== Cryptococcus neoformans Glucose-6-phosphate isomerase (CNAG_03916) ==

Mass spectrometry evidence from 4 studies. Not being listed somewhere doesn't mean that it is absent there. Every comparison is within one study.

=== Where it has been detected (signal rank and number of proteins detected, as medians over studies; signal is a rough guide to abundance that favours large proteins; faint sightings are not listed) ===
  cultured cells [rank 140 of 2700 (3 studies, 89 to 260)]

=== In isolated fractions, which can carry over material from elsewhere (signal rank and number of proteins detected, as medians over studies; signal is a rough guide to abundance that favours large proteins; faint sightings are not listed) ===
  cultured cells, cytoplasm [rank 37 of 820 (1 study)]

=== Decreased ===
  DMEM at 37°C and 5% CO2 vs YPD at 30°C, wild type, in Cryptococcus neoformans KN99 cells: 1.6× (n=4)
  hypervirulent isolate UgCl422 vs reference strain KN99α, in Cryptococcus neoformans serotype A strains cultured in YPD broth: 1.6× (n=4)